# Homo sapiens HSPB7 (Heat shock protein beta-7)

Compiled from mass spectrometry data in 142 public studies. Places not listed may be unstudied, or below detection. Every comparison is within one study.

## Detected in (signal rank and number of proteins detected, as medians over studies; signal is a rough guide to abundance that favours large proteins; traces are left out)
* cardiac organoids: no. 130 of 5200 (2 studies, 120 to 130)
* interventricular septum: no. 170 of 5400 (1 study)
* left ventricle: no. 160 of 5000 (5 studies, 140 to 280)
* soleus muscle: no. 170 of 4700 (2 studies, 150 to 180)
* type 1 skeletal muscle fibers: no. 110 of 1900 (1 study)
* heart left ventricle: no. 150 of 3100 (5 studies, 110 to 300)
* type 2 skeletal muscle fibers: no. 120 of 1900 (1 study)
* myocardium: no. 150 of 2800 (1 study)
* skeletal muscle fibers: no. 140 of 2200 (7 studies, 100 to 320)
* left ventricle myocardium: no. 190 of 2700 (3 studies, 95 to 260)
* skeletal muscle: no. 170 of 2000 (16 studies, middle half 130 to 240)
* left atrium: no. 290 of 5300 (1 study)
* iPSC-derived cardiomyocytes: no. 330 of 6000 (7 studies, 110 to 7300)
* right ventricle myocardium: no. 220 of 2600 (1 study)
* heart: no. 240 of 2400 (6 studies, 150 to 340)
* cardiac microtissue: no. 290 of 3300 (1 study)
* right atrium: no. 370 of 5200 (2 studies, 360 to 380)
* muscle-tendon tissue: no. 320 of 3000 (1 study)
* femoral artery: no. 440 of 3600 (1 study)
* adipose-derived stem cells: no. 410 of 3100 (1 study)
* urinary bladder: no. 520 of 4600 (1 study)
* dermal fibroblasts: no. 590 of 5000 (9 studies, middle half 410 to 980)
* fibroblasts: no. 570 of 4600 (3 studies, 280 to 1600)
* myoblasts: no. 520 of 3400 (1 study)
* myoblasts (Homo sapiens with Zika virus): no. 540 of 3300 (1 study)
* right atrial appendage: no. 600 of 3900 (1 study)
* colon submucosa/wall: no. 520 of 3000 (1 study)
* left atrial appendage: no. 460 of 2200 (1 study)
* appendix: no. 450 of 2000 (1 study)
* infrarenal aorta: no. 510 of 2300 (1 study)
* intestine: no. 500 of 2200 (1 study)
* thoracic aorta: no. 930 of 6800 (1 study)
* skin fibroblasts: no. 760 of 4100 (8 studies, middle half 300 to 1400)
* skeletal muscle interstitial fluid: no. 230 of 380 (1 study)
* synovial fibroblasts: no. 800 of 4100 (2 studies, 180 to 1400)
* pancreatic stellate cells: no. 420 of 1000 (1 study)
* stem cell-derived cardiomyocyte aggregates: no. 1000 of 4000 (1 study)
* cardiac fibroblasts: no. 1000 of 3900 (1 study)
* colon: no. 1200 of 4800 (2 studies, 870 to 1500)
* meibomian gland carcinoma cells: no. 1200 of 3800 (1 study)
* Tig120 fibroblasts: no. 1200 of 3500 (1 study)
* coronary artery smooth muscle cells: no. 1200 of 3600 (2 studies, 1100 to 1300)
* skeletal muscle myotubes: no. 1200 of 3400 (2 studies, 980 to 1500)
* iPSC-derived cardiac cells: no. 1800 of 6800 (1 study)
* anus: no. 1200 of 2600 (1 study)
* visceral adipose tissue: no. 1200 of 2500 (1 study)
* PANC-1 and stellate cell co-culture: no. 1300 of 2200 (1 study)
* myotubes: no. 1400 of 2500 (1 study)
* bone marrow mesenchymal stromal cells: no. 2000 of 4800 (2 studies, 1900 to 2000)
* HFF-1 cells (Homo sapiens with Monkeypox virus): no. 1600 of 3000 (1 study)
* mitral valve: no. 1700 of 3000 (1 study)
* carotid atherosclerotic plaque: no. 1800 of 3000 (2 studies, 920 to 2600)
* HFF-1 cells: no. 2400 of 5400 (3 studies, 1300 to 3900)
* cultured adipocytes: no. 2600 of 6000 (1 study)
* SaOS-2 cells: no. 2500 of 5400 (2 studies, 2400 to 2600)
* HFF-1 cells (Homo sapiens with Human betaherpesvirus 5): no. 2500 of 5100 (1 study)
* choroid plexus organoids: no. 2900 of 6300 (1 study)
* osteoblasts: no. 3300 of 7100 (1 study)
* oral squamous cell carcinoma: no. 2700 of 4600 (1 study)
* foreskin fibroblasts: no. 2400 of 3700 (2 studies, 1800 to 3100)
* head and neck squamous cell carcinoma tumor: no. 4000 of 9200 (1 study)
* colorectal tumor: no. 4300 of 10000 (1 study)
* tumor: no. 3400 of 6200 (1 study)
* skin: no. 2900 of 4300 (2 studies, 2400 to 3400)
* HFFF-TERT fibroblasts (Homo sapiens with Human betaherpesvirus 5): no. 4200 of 7800 (1 study)
* MRC-5 cells (Homo sapiens with Simian adenovirus Y25 with Severe acute respiratory syndrome coronavirus 2): no. 3900 of 5900 (1 study)
* MRC-5 cells: no. 3900 of 5900 (1 study)
* mesangial cells: no. 4600 of 6800 (1 study)

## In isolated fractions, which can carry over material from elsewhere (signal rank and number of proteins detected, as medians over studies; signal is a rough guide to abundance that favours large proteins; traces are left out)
* aorta, whole extract: no. 390 of 2000 (1 study)

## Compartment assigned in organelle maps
* cytosol: SGBS preadipocytes

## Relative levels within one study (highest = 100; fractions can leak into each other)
* foreskin fibroblasts 100, embryoid bodies 15, embryonic stem cells 14
* foreskin fibroblasts 100, embryoid bodies 22, embryonic stem cells 20
* pancreatic stellate cells 100, PANC-1 and stellate cell co-culture 24

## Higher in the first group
* 6 Gy irradiation (48 h) vs untreated, in PBRM1 knockout cells [human 1BR3-hTERT immortalized fibroblasts]: 2.5× (n=2)
* osteogenic induction for 14 days vs growth medium (day 0), mock control cells [human ASC/TERT1 adipose-derived mesenchymal stem cells carrying an empty vector]: 19× (n=3)
* polychromatophilic stage vs late basophilic stage [FACS-sorted erythroid cells from in vitro differentiation of human CD34+ hematopoietic stem and progenitor cells]: 2.7× (n=4)
* orthochromatic stage vs polychromatophilic stage [FACS-sorted erythroid cells from in vitro differentiation of human CD34+ hematopoietic stem and progenitor cells]: 3.5× (n=4)
* neoplastic parenchyma vs histologically healthy acinar parenchyma [microdissected parenchymal regions of pancreas from pancreatic ductal adenocarcinoma patients]: 2.4× (n=9)
* day 60 vs day 5 of maturation, wild type [human iPSC-derived cardiomyocytes]: 37× (n=3)
* day 60 vs day 5 of maturation, cTnC D65A mutant [human iPSC-derived cardiomyocytes]: 39× (n=3)
* differentiation day 4 (96 h) vs proliferating myoblasts (day -1) [immortalized human KM155C25 skeletal muscle satellite cells]: 1.8× (n=3)
* IGF1 supplementation vs none, day 9 of differentiation [primary human myotubes differentiated in culture from skeletal muscle myoblasts in serum-free medium]: 6.4× (n=4)
* day 10 vs day 1 of differentiation, with IGF1 [primary human myotubes differentiated in culture from skeletal muscle myoblasts in serum-free medium]: 6.5× (n=4)
* leiomyosarcoma vs undifferentiated pleomorphic sarcoma [formalin-fixed paraffin-embedded soft tissue sarcoma tumours from patients]: 2.2× (n=10)
* aging vs control [human WI-38 fibroblast cells]: 3.5×

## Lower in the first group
* triple-negative breast tumor vs matched adjacent non-tumor tissue [surgically resected breast tissue from patients with triple-negative breast cancer]: 8.2× (n=9)
* conversion into adipocyte-like cells vs non-converted fibroblasts [normal human dermal fibroblasts cultured in vitro]: 2.1× (n=6)
* rosiglitazone vs solvent control [adipocytes differentiated in culture from stromal vascular fraction cells of human subcutaneous adipose tissue]: 2.8× (n=7)
* replicative senescent vs proliferative, both ATP-supplemented [NP-40-soluble fraction of human IMR90 lung fibroblasts]: quantified only in Proliferative ATP (n=4)
* replicative senescence vs proliferative, both treated with 8 uM Bortezomib for 4 h [human IMR90 lung fibroblasts]: quantified only in Prolif. + Bortezomib (n=4)
* iPSC 201B7 vs parental dermal fibroblasts [human induced pluripotent stem cells 201B7 vs human dermal fibroblasts HDF1388 in culture]: quantified only in Fibroblasts (n=3)
* aneurysm tissue without thrombus vs control aorta [infrarenal abdominal aorta tissue from human adults]: 35× (n=5)
* large cell carcinoma vs adenocarcinoma [early-stage non-small cell lung cancer tumours]: 1.5× (n=22)
* prostate cancer (all five grades pooled) vs benign prostatic hyperplasia [prostate tissue from men after radical prostatectomy]: 1.8× (n=5)
* 7 days after wounding vs 1 day after wounding [full-thickness skin biopsies from leg wounds of healthy older adults]: 1.7× (n=14)
* MVA infection (4 h) vs mock-infected (4 h) [PMA-differentiated human THP-1 macrophages]: 1.8× (n=2)
* MVA infection (12 h) vs mock-infected (12 h) [PMA-differentiated human THP-1 macrophages]: 4.4× (n=2)
* MVA infection with cytosine arabinoside (12 h) vs mock-infected (12 h) [PMA-differentiated human THP-1 macrophages]: 3.4× (n=2)
* heat-inactivated MVA (12 h) vs mock-infected (12 h) [PMA-differentiated human THP-1 macrophages]: 1.8× (n=2)

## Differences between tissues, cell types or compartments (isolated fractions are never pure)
* primary adipocytes vs stromal vascular fraction [Homo sapiens]: quantified only in Primary adipocytes (n=7)
* anion exchange late peak vs protein extract [guanidine-HCl extracts of thoracic aortic aneurysm tissue from patients]: 20× lower (n=3)
* anion exchange early peak vs protein extract [guanidine-HCl extracts of thoracic aortic aneurysm tissue from patients]: 5.3× lower (n=3)
* heparin cation exchange peak vs protein extract [guanidine-HCl extracts of thoracic aortic aneurysm tissue from patients]: 11× lower (n=4)
* cultured fibroblasts vs cultured keratinocytes [Homo sapiens]: quantified only in fibroblasts (n=5)
* foreskin fibroblasts vs H9 embryonic stem cells [Homo sapiens]: 7.1× higher (n=3)
* foreskin fibroblasts vs HS980 embryonic stem cells [Homo sapiens]: 4.8× higher (n=3)
* whole adipose tissue vs stromal vascular fraction [Homo sapiens]: quantified only in Adipose tissue (n=7)

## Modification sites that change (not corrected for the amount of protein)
* S46 phosphorylation (Q9UBY9): 10% serum (10 min) vs untreated [human cardiac myocytes (HCM) in culture]: 5.5× lower (n=4)